== Felis catus EIF3H (Eukaryotic translation initiation factor 3 subunit H) ==

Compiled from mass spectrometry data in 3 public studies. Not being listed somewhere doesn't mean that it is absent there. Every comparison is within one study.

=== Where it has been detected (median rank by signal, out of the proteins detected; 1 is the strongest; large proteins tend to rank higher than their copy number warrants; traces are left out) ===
renal cortex [no. 1400 of 2600 (1 study)]
skeletal muscle [no. 1400 of 2100 (1 study)]
oocytes [no. 2000 of 3200 (1 study)]